SKIV2L, superkiller viralicidic activity 2-like (S. cerevisiae), Sus scrofa [ENSSSCP00000001524]

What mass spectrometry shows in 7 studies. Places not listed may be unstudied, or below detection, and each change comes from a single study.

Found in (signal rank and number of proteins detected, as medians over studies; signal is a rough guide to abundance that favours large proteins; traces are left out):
* pituitary gland — no. 860 of 6400 (1 study)
* granulosa cells — no. 2000 of 4300 (1 study)
* distal colon — no. 1800 of 3200 (1 study)
* liver — no. 2400 of 5600 (1 study)
* endometrium — no. 2400 of 5100 (1 study)
* right atrium — no. 2700 of 5200 (1 study)
* left ventricle — no. 2700 of 5000 (1 study)
* left atrium — no. 2800 of 5200 (1 study)
* kidney — no. 2300 of 3300 (1 study)
* right ventricle — no. 2800 of 5000 (1 study)